**Equus caballus GOLPH3 Golgi phosphoprotein 3**

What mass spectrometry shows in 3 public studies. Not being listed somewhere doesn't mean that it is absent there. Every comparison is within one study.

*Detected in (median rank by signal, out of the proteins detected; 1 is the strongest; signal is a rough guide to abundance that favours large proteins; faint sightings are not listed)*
- articular cartilage; #1000 of 3000 (1 study)
- myofibroblasts; #2000 of 3200 (1 study)
- superficial digital flexor tendon; #2500 of 4600 (1 study)
- deep digital flexor tendon; #2600 of 3900 (1 study)